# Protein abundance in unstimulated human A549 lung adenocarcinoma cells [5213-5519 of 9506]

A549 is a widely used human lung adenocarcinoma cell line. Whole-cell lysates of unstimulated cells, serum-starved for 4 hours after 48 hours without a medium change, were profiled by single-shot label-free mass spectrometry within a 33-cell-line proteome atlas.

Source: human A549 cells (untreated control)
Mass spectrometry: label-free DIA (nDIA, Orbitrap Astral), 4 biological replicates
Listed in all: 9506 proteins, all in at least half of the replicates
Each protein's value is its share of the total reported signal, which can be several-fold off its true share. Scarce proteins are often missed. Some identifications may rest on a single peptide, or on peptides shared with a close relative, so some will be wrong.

5213. Cell surface glycoprotein MUC18 (MCAM)  15 ppm
5214. Protein bicaudal D homolog 1 (BICD1)  15 ppm
5215. AP-4 complex subunit epsilon-1 (AP4E1)  15 ppm
5216. E3 ubiquitin-protein ligase MGRN1 (MGRN1)  15 ppm
5217. Twinkle mtDNA helicase (TWNK)  15 ppm
5218. Mitochondrial peptide methionine sulfoxide reductase (MSRA)  15 ppm
5219. Histone acetyltransferase KAT8 (KAT8)  15 ppm
5220. Transmembrane protein 120A (TMEM120A)  15 ppm
5221. Box C/D snoRNA protein 1 (ZNHIT6)  15 ppm
5222. Mitochondrial adenyl nucleotide antiporter SLC25A23 (SLC25A23)  15 ppm
5223. Plasma membrane calcium-transporting ATPase 4 (ATP2B4)  15 ppm
5224. Histone-lysine N-methyltransferase NSD3 (NSD3)  15 ppm
5225. EPM2A-interacting protein 1 (EPM2AIP1)  15 ppm
5226. Serine/Arginine-related protein 53 (RSRC1)  15 ppm
5227. Krueppel-like factor 3 (KLF3)  15 ppm
5228. Steroid hormone receptor ERR2 (ESRRB)  15 ppm
5229. Forkhead box protein K2 (FOXK2)  15 ppm
5230. Mitogen-activated protein kinase kinase kinase 2 (MAP3K2)  15 ppm
5231. Tyrosine-protein kinase transmembrane receptor ROR2 (ROR2)  15 ppm
5232. eIF-2-alpha kinase GCN2 (EIF2AK4)  15 ppm
5233. Ubiquitin-associated and SH3 domain-containing protein B (UBASH3B)  15 ppm
5234. Coiled-coil domain-containing protein 18 (CCDC18)  15 ppm
5235. Oxysterol-binding protein-related protein 5 (OSBPL5)  15 ppm
5236. Peregrin (BRPF1)  15 ppm
5237. Mitochondrial assembly of ribosomal large subunit protein 1 (MALSU1)  15 ppm
5238. Death-associated protein kinase 1 (DAPK1)  15 ppm
5239. Monoacylglycerol lipase ABHD6 (ABHD6)  15 ppm
5240. Protein mono-ADP-ribosyltransferase PARP12 (PARP12)  15 ppm
5241. N(4)-(beta-N-acetylglucosaminyl)-L-asparaginase (AGA)  15 ppm
5242. Tyrosine-protein phosphatase non-receptor type substrate 1 (SIRPA)  15 ppm
5243. Adenosylhomocysteinase 3 (AHCYL2)  15 ppm
5244. Lymphocyte function-associated antigen 3 (CD58)  15 ppm
5245. Myomegalin (PDE4DIP)  15 ppm
5246. Succinate dehydrogenase [ubiquinone] cytochrome b small subunit, mitochondrial (SDHD)  15 ppm
5247. Amyloid beta precursor like protein 2 (APLP2)  15 ppm
5248. Dihydropyrimidinase-related protein 4 (DPYSL4)  15 ppm
5249. Vacuolar ATPase assembly protein VMA22 (VMA22)  15 ppm
5250. TATA element modulatory factor (TMF1)  15 ppm
5251. E3 ubiquitin-protein ligase TRIM65 (TRIM65)  15 ppm
5252. Ribonuclease T2 (RNASET2)  15 ppm
5253. E3 ubiquitin-protein ligase UBR1 (UBR1)  15 ppm
5254. IQ motif and SEC7 domain-containing protein 2 (IQSEC2)  15 ppm
5255. WD repeat domain phosphoinositide-interacting protein 4 (WDR45)  15 ppm
5256. Aurora kinase A (AURKA)  15 ppm
5257. Rho guanine nucleotide exchange factor 12 (ARHGEF12)  15 ppm
5258. Carbonic anhydrase 9 (CA9)  15 ppm
5259. Cytochrome c oxidase subunit 3 (MT-CO3)  15 ppm
5260. Myopalladin (MYPN)  15 ppm
5261. Enoyl-[acyl-carrier-protein] reductase, mitochondrial (MECR)  15 ppm
5262. Guided entry of tail-anchored proteins factor 1 (GET1)  15 ppm
5263. Occludin (OCLN)  15 ppm
5264. Trafficking protein particle complex subunit 11 (TRAPPC11)  15 ppm
5265. Iron-sulfur cluster assembly factor IBA57, mitochondrial (IBA57)  15 ppm
5266. Nuclear receptor subfamily 0 group B member 1 (NR0B1)  15 ppm
5267. Ras-responsive element-binding protein 1 (RREB1)  15 ppm
5268. Dehydrogenase/reductase SDR family member 1 (DHRS1)  15 ppm
5269. Probable helicase with zinc finger domain (HELZ)  15 ppm
5270. Small ribosomal subunit protein bS18m (MRPS18C)  15 ppm
5271. L-lactate dehydrogenase A-like 6A (LDHAL6A)  15 ppm
5272. Alpha-N-acetylglucosaminidase (NAGLU)  15 ppm
5273. Cyclin-A2 (CCNA2)  15 ppm
5274. Serine/threonine-protein kinase D1 (PRKD1)  15 ppm
5275. 3-oxoacyl-[acyl-carrier-protein] reductase (CBR4)  15 ppm
5276. Nucleoredoxin (NXN)  15 ppm
5277. Copine-2 (CPNE2)  15 ppm
5278. F-box only protein 30 (FBXO30)  15 ppm
5279. Cytochrome c oxidase assembly protein COX19 (COX19)  15 ppm
5280. Transcription initiation factor TFIID subunit 2 (TAF2)  15 ppm
5281. DNA polymerase subunit gamma-1 (POLG)  15 ppm
5282. Polyhomeotic-like protein 2 (PHC2)  15 ppm
5283. Palmitoyltransferase ZDHHC20 (ZDHHC20)  15 ppm
5284. Origin recognition complex subunit 6 (ORC6)  15 ppm
5285. Autophagy-related protein 2 homolog B (ATG2B)  15 ppm
5286. Delta(14)-sterol reductase TM7SF2 (TM7SF2)  15 ppm
5287. Putative 3-phosphoinositide-dependent protein kinase 2 (PDPK2P)  15 ppm
5288. Transmembrane protein 185B (TMEM185B)  15 ppm
5289. Mitogen-activated protein kinase kinase kinase 7 (MAP3K7)  15 ppm
5290. Cytochrome c oxidase assembly protein COX11, mitochondrial (COX11)  15 ppm
5291. Nuclear receptor coactivator 6 (NCOA6)  15 ppm
5292. Ankyrin repeat and MYND domain-containing protein 2 (ANKMY2)  15 ppm
5293. Protein phosphatase 1 regulatory subunit 3D (PPP1R3D)  15 ppm
5294. tRNA 2'-phosphotransferase 1 (TRPT1)  15 ppm
5295. ARF GTPase-activating protein GIT2 (GIT2)  15 ppm
5296. Zinc finger MYM-type protein 4 (ZMYM4)  15 ppm
5297. Glycerol kinase (GK)  15 ppm
5298. Mitotic-spindle organizing protein 1 (MZT1)  15 ppm
5299. Hyccin (HYCC1)  15 ppm
5300. Leucine-rich repeat and calponin homology domain-containing protein 1 (LRCH1)  15 ppm
5301. SWI/SNF-related matrix-associated actin-dependent regulator of chromatin subfamily A-like protein 1 (SMARCAL1)  15 ppm
5302. Serine/threonine-protein phosphatase 2B catalytic subunit gamma isoform (PPP3CC)  15 ppm
5303. Neurobeachin (NBEA)  15 ppm
5304. Calmodulin-regulated spectrin-associated protein 3 (CAMSAP3)  15 ppm
5305. Zinc finger C2HC domain-containing protein 1A (ZC2HC1A)  15 ppm
5306. Prostaglandin E synthase (PTGES)  15 ppm
5307. Probable bifunctional dTTP/UTP pyrophosphatase/methyltransferase protein (ASMTL)  15 ppm
5308. Mediator of RNA polymerase II transcription subunit 30 (MED30)  15 ppm
5309. N-alpha-acetyltransferase 38, NatC auxiliary subunit (NAA38)  14 ppm
5310. Ankyrin repeat and SAM domain-containing protein 4B (ANKS4B)  14 ppm
5311. LisH domain-containing protein ARMC9 (ARMC9)  14 ppm
5312. Zinc finger protein 185 (ZNF185)  14 ppm
5313. Mitotic checkpoint serine/threonine-protein kinase BUB1 beta (BUB1B)  14 ppm
5314. Histone-lysine N-methyltransferase SETDB1 (SETDB1)  14 ppm
5315. 5-taurinomethyluridine-[tRNA] synthase subunit MTO1, mitochondrial (MTO1)  14 ppm
5316. Gamma-aminobutyric acid receptor subunit beta-3 (GABRB3)  14 ppm
5317. Transcription factor Sp3 (SP3)  14 ppm
5318. Kinetochore-associated protein DSN1 homolog (DSN1)  14 ppm
5319. Serine/threonine-protein kinase ATR (ATR)  14 ppm
5320. RAD50-interacting protein 1 (RINT1)  14 ppm
5321. Phosphatidylinositol 3-kinase regulatory subunit alpha (PIK3R1)  14 ppm
5322. Acyl-CoA dehydrogenase family member 11 (ACAD11)  14 ppm
5323. PHD finger protein 10 (PHF10)  14 ppm
5324. Ubiquitin carboxyl-terminal hydrolase 36 (USP36)  14 ppm
5325. CDK2-associated and cullin domain-containing protein 1 (CACUL1)  14 ppm
5326. Tensin-1 (TNS1)  14 ppm
5327. Sulfate transporter (SLC26A2)  14 ppm
5328. Radical S-adenosyl methionine domain-containing protein 1, mitochondrial (RSAD1)  14 ppm
5329. Nucleolar and spindle-associated protein 1 (NUSAP1)  14 ppm
5330. Neuronal calcium sensor 1 (NCS1)  14 ppm
5331. Unconventional myosin-Vb (MYO5B)  14 ppm
5332. RAB11-binding protein RELCH (RELCH)  14 ppm
5333. Kynurenine--oxoglutarate transaminase 1 (KYAT1)  14 ppm
5334. WD repeat domain phosphoinositide-interacting protein 2 (WIPI2)  14 ppm
5335. Phosphatidylinositol 4-phosphate 5-kinase type-1 alpha (PIP5K1A)  14 ppm
5336. BSD domain-containing protein 1 (BSDC1)  14 ppm
5337. E3 ubiquitin-protein ligase RNF114 (RNF114)  14 ppm
5338. ATP-binding cassette sub-family C member 2 (ABCC2)  14 ppm
5339. Zinc finger protein RFP (TRIM27)  14 ppm
5340. Histone-lysine N-methyltransferase NSD2 (NSD2)  14 ppm
5341. RNA guanine-N7 methyltransferase activating subunit (RAMAC)  14 ppm
5342. Histone RNA hairpin-binding protein (SLBP)  14 ppm
5343. Cullin-7 (CUL7)  14 ppm
5344. E3 ubiquitin-protein ligase RNF31 (RNF31)  14 ppm
5345. Anaphase-promoting complex subunit 10 (ANAPC10)  14 ppm
5346. ADP-ribosylation factor-like protein 6 (ARL6)  14 ppm
5347. DNA (cytosine-5)-methyltransferase 3A (DNMT3A)  14 ppm
5348. Coronin-2A (CORO2A)  14 ppm
5349. Isoaspartyl peptidase/L-asparaginase (ASRGL1)  14 ppm
5350. Phosphatidylinositol 4-kinase beta (PI4KB)  14 ppm
5351. Tetraspanin-4 (TSPAN4)  14 ppm
5352. Pleckstrin homology domain-containing family F member 2 (PLEKHF2)  14 ppm
5353. Evolutionarily conserved signaling intermediate in Toll pathway, mitochondrial (ECSIT)  14 ppm
5354. Phagosome assembly factor 1 (PHAF1)  14 ppm
5355. Paraneoplastic antigen Ma3 (PNMA3)  14 ppm
5356. Synaptotagmin-1 (SYT1)  14 ppm
5357. C1GALT1-specific chaperone 1 (C1GALT1C1)  14 ppm
5358. Kinesin-like protein KIF20A (KIF20A)  14 ppm
5359. Smad nuclear-interacting protein 1 (SNIP1)  14 ppm
5360. DmX-like protein 1 (DMXL1)  14 ppm
5361. Probable E3 ubiquitin-protein ligase DTX3 (DTX3)  14 ppm
5362. mRNA (2'-O-methyladenosine-N(6)-)-methyltransferase (PCIF1)  14 ppm
5363. Squalene monooxygenase (SQLE)  14 ppm
5364. Girdin (CCDC88A)  14 ppm
5365. Kelch repeat and BTB domain-containing protein 11 (KBTBD11)  14 ppm
5366. DNA dC->dU-editing enzyme APOBEC-3F (APOBEC3F)  14 ppm
5367. Zinc finger CCCH-type with G patch domain-containing protein (ZGPAT)  14 ppm
5368. Peroxisomal targeting signal 1 receptor (PEX5)  14 ppm
5369. PRKR-interacting protein 1 (PRKRIP1)  14 ppm
5370. Inner centromere protein (INCENP)  14 ppm
5371. Cadherin EGF LAG seven-pass G-type receptor 1 (CELSR1)  14 ppm
5372. Arginine/serine-rich protein PNISR (PNISR)  14 ppm
5373. Cyclin-H (CCNH)  14 ppm
5374. ER membrane protein complex subunit 6 (EMC6)  14 ppm
5375. Trophoblast glycoprotein (TPBG)  14 ppm
5376. UDP-N-acetylglucosamine--dolichyl-phosphate N-acetylglucosaminephosphotransferase (DPAGT1)  14 ppm
5377. Segment polarity protein dishevelled homolog DVL-1 (DVL1)  14 ppm
5378. Probable ATP-dependent RNA helicase DHX34 (DHX34)  14 ppm
5379. Protein FAN (NSMAF)  14 ppm
5380. Up-regulator of cell proliferation (URGCP)  14 ppm
5381. Kinetochore protein NDC80 homolog (NDC80)  14 ppm
5382. Transmembrane protein 41A (TMEM41A)  14 ppm
5383. Peptide-N(4)-(N-acetyl-beta-glucosaminyl)asparagine amidase (NGLY1)  14 ppm
5384. E3 ubiquitin-protein ligase RNF113A (RNF113A)  14 ppm
5385. Na(+)/H(+) exchange regulatory cofactor NHE-RF2 (NHERF2)  14 ppm
5386. Polyadenylate-binding protein-interacting protein 2 (PAIP2)  14 ppm
5387. Heparan-alpha-glucosaminide N-acetyltransferase (HGSNAT)  14 ppm
5388. Bridging integrator 3 (BIN3)  14 ppm
5389. Bile acid-CoA:amino acid N-acyltransferase (BAAT)  14 ppm
5390. MRG/MORF4L-binding protein (MRGBP)  14 ppm
5391. CDC42 small effector protein 2 (CDC42SE2)  14 ppm
5392. Mediator of RNA polymerase II transcription subunit 25 (MED25)  14 ppm
5393. Zinc finger protein-like 1 (ZFPL1)  14 ppm
5394. Centromere protein M (CENPM)  14 ppm
5395. Calcium-binding and coiled-coil domain-containing protein 2 (CALCOCO2)  14 ppm
5396. Kinesin-associated protein 3 (KIFAP3)  14 ppm
5397. Methylated-DNA--protein-cysteine methyltransferase (MGMT)  14 ppm
5398. Insulin receptor substrate 1 (IRS1)  14 ppm
5399. OTU domain-containing protein 7B (OTUD7B)  14 ppm
5400. Abasic site processing protein HMCES (HMCES)  14 ppm
5401. Protein TANC1 (TANC1)  14 ppm
5402. CREB-regulated transcription coactivator 2 (CRTC2)  14 ppm
5403. Heat shock 70 kDa protein 12B (HSPA12B)  14 ppm
5404. E3 ubiquitin-protein ligase KCMF1 (KCMF1)  14 ppm
5405. Arylamine N-acetyltransferase 1 (NAT1)  14 ppm
5406. Bcl-2 homologous antagonist/killer (BAK1)  14 ppm
5407. Mitochondrial potassium channel ATP-binding subunit (ABCB8)  14 ppm
5408. Peroxisomal membrane protein PEX16 (PEX16)  14 ppm
5409. DNA-directed RNA polymerase II subunit GRINL1A (POLR2M)  14 ppm
5410. Mitogen-activated protein kinase kinase kinase kinase 3 (MAP4K3)  14 ppm
5411. Receptor tyrosine-protein kinase erbB-2 (ERBB2)  14 ppm
5412. Paladin (PALD1)  14 ppm
5413. Fucose-1-phosphate guanylyltransferase (FPGT)  14 ppm
5414. Antiviral innate immune response receptor RIG-I (RIGI)  14 ppm
5415. Ribosomal protein uL24-like (RPL26L1)  14 ppm
5416. Kinetochore protein Nuf2 (NUF2)  14 ppm
5417. SWI/SNF-related matrix-associated actin-dependent regulator of chromatin subfamily D member 3 (SMARCD3)  14 ppm
5418. E3 ubiquitin-protein ligase RNF14 (RNF14)  14 ppm
5419. TM2 domain-containing protein 3 (TM2D3)  14 ppm
5420. Male-enhanced antigen 1 (MEA1)  14 ppm
5421. Chromodomain-helicase-DNA-binding protein 2 (CHD2)  14 ppm
5422. Golgi-associated plant pathogenesis-related protein 1 (GLIPR2)  14 ppm
5423. Stromal cell-derived factor 2 (SDF2)  14 ppm
5424. SMC5-SMC6 complex localization factor protein 1 (SLF1)  14 ppm
5425. DnaJ homolog subfamily C member 21 (DNAJC21)  14 ppm
5426. Pseudouridylate synthase RPUSD4, mitochondrial (RPUSD4)  14 ppm
5427. Phosphatidylinositol 5-phosphate 4-kinase type-2 alpha (PIP4K2A)  14 ppm
5428. Ganglioside-induced differentiation-associated protein 2 (GDAP2)  14 ppm
5429. Cell adhesion molecule CEACAM6 (CEACAM6)  14 ppm
5430. E3 ubiquitin-protein ligase UHRF2 (UHRF2)  14 ppm
5431. Cyclin-dependent kinase 13 (CDK13)  14 ppm
5432. Beta-1,3-galactosyltransferase 6 (B3GALT6)  14 ppm
5433. Fanconi anemia group J protein (BRIP1)  14 ppm
5434. Tudor domain-containing protein 7 (TDRD7)  14 ppm
5435. Nuclear prelamin A recognition factor (NARF)  14 ppm
5436. SAGA-associated factor 29 (SGF29)  14 ppm
5437. Eukaryotic elongation factor 2 kinase (EEF2K)  14 ppm
5438. Ubiquitin-like protein ATG12 (ATG12)  14 ppm
5439. Syndetin (VPS50)  14 ppm
5440. WD repeat-containing protein 62 (WDR62)  14 ppm
5441. Protein SSXT (SS18)  14 ppm
5442. Ras association domain-containing protein 2 (RASSF2)  14 ppm
5443. Transmembrane protein 192 (TMEM192)  14 ppm
5444. Ubiquitin carboxyl-terminal hydrolase 32 (USP32)  14 ppm
5445. Histone-lysine N-methyltransferase EZH2 (EZH2)  14 ppm
5446. RCC1 domain-containing protein 1 (RCCD1)  14 ppm
5447. Disks large homolog 5 (DLG5)  13 ppm
5448. mRNA-decapping enzyme 1A (DCP1A)  13 ppm
5449. Transmembrane protein 131 (TMEM131)  13 ppm
5450. T-box transcription factor TBX3 (TBX3)  13 ppm
5451. Cytochrome b-c1 complex subunit 6, mitochondrial (UQCRH)  13 ppm
5452. Palmdelphin (PALMD)  13 ppm
5453. Lysine-specific histone demethylase 2 (KDM1B)  13 ppm
5454. Phytanoyl-CoA dioxygenase, peroxisomal (PHYH)  13 ppm
5455. Mitochondrial ornithine transporter 1 (SLC25A15)  13 ppm
5456. Protein bicaudal C homolog 1 (BICC1)  13 ppm
5457. Tryptophan--tRNA ligase, mitochondrial (WARS2)  13 ppm
5458. Mitochondrial fission regulator 1-like (MTFR1L)  13 ppm
5459. WD repeat-containing protein 35 (WDR35)  13 ppm
5460. Dehydrogenase/reductase SDR family member 11 (DHRS11)  13 ppm
5461. Zinc finger protein 830 (ZNF830)  13 ppm
5462. TBC1 domain family member 9 (TBC1D9)  13 ppm
5463. Tetratricopeptide repeat protein 39C (TTC39C)  13 ppm
5464. Dol-P-Glc:Glc(2)Man(9)GlcNAc(2)-PP-Dol alpha-1,2-glucosyltransferase (ALG10)  13 ppm
5465. Inactive tyrosine-protein kinase transmembrane receptor ROR1 (ROR1)  13 ppm
5466. DCN1-like protein 1 (DCUN1D1)  13 ppm
5467. Peroxisomal membrane protein 2 (PXMP2)  13 ppm
5468. Rab GTPase-activating protein 1-like (RABGAP1L)  13 ppm
5469. Sacsin (SACS)  13 ppm
5470. N-acetylgalactosamine-6-sulfatase (GALNS)  13 ppm
5471. Synaptosomal-associated protein 25 (SNAP25)  13 ppm
5472. Putative pre-mRNA-splicing factor ATP-dependent RNA helicase DHX32 (DHX32)  13 ppm
5473. RUN and FYVE domain-containing protein 2 (RUFY2)  13 ppm
5474. GPI ethanolamine phosphate transferase 2, catalytic subunit (PIGG)  13 ppm
5475. Acyl-coenzyme A thioesterase THEM4 (THEM4)  13 ppm
5476. Casein kinase I isoform gamma-3 (CSNK1G3)  13 ppm
5477. Transcription factor 7-like 2 (TCF7L2)  13 ppm
5478. Archaemetzincin-2 (AMZ2)  13 ppm
5479. G-protein coupled receptor family C group 5 member C (GPRC5C)  13 ppm
5480. ATP-binding cassette sub-family C member 5 (ABCC5)  13 ppm
5481. Complex I intermediate-associated protein 30, mitochondrial (NDUFAF1)  13 ppm
5482. Rap guanine nucleotide exchange factor 2 (RAPGEF2)  13 ppm
5483. Transcription initiation factor TFIID subunit 8 (TAF8)  13 ppm
5484. Bisphosphoglycerate mutase (BPGM)  13 ppm
5485. HMG box transcription factor BBX (BBX)  13 ppm
5486. Inactive rhomboid protein 2 (RHBDF2)  13 ppm
5487. TBC1 domain family member 4 (TBC1D4)  13 ppm
5488. BTB/POZ domain-containing protein KCTD1 (KCTD1)  13 ppm
5489. Mitochondrial enolase superfamily member 1 (ENOSF1)  13 ppm
5490. BLOC-2 complex member HPS5 (HPS5)  13 ppm
5491. Pleckstrin homology domain-containing family M member 2 (PLEKHM2)  13 ppm
5492. Rho family-interacting cell polarization regulator 1 (RIPOR1)  13 ppm
5493. Exostosin-like 2 (EXTL2)  13 ppm
5494. Bcl2-associated agonist of cell death (BAD)  13 ppm
5495. Biotin--protein ligase (HLCS)  13 ppm
5496. Transcription intermediary factor 1-alpha (TRIM24)  13 ppm
5497. AP-4 complex subunit beta-1 (AP4B1)  13 ppm
5498. F-box only protein 2 (FBXO2)  13 ppm
5499. E3 ubiquitin-protein ligase RNF220 (RNF220)  13 ppm
5500. Transcription initiation factor TFIID subunit 4 (TAF4)  13 ppm
5501. Syntaxin-18 (STX18)  13 ppm
5502. Trafficking protein particle complex subunit 6A (TRAPPC6A)  13 ppm
5503. Small VCP/p97-interacting protein (SVIP)  13 ppm
5504. RalA-binding protein 1 (RALBP1)  13 ppm
5505. Dol-P-Man:Man(5)GlcNAc(2)-PP-Dol alpha-1,3-mannosyltransferase (ALG3)  13 ppm
5506. Chondroitin sulfate N-acetylgalactosaminyltransferase 1 (CSGALNACT1)  13 ppm
5507. Protection of telomeres protein 1 (POT1)  13 ppm
5508. DNA replication ATP-dependent helicase/nuclease DNA2 (DNA2)  13 ppm
5509. BTB/POZ domain-containing protein KCTD5 (KCTD5)  13 ppm
5510. Condensin-2 complex subunit H2 (NCAPH2)  13 ppm
5511. Peroxisomal trans-2-enoyl-CoA reductase (PECR)  13 ppm
5512. Synaptojanin-1 (SYNJ1)  13 ppm
5513. FHF complex subunit HOOK-interacting protein 2B (FHIP2B)  13 ppm
5514. Zinc finger C3H1 domain-containing protein (ZFC3H1)  13 ppm
5515. Next to BRCA1 gene 1 protein (NBR1)  13 ppm
5516. Serine/threonine-protein kinase ULK3 (ULK3)  13 ppm
5517. Kinesin-like protein KIF1A (KIF1A)  13 ppm
5518. 1-acyl-sn-glycerol-3-phosphate acyltransferase alpha (AGPAT1)  13 ppm
5519. Nuclear receptor coactivator 3 (NCOA3)  13 ppm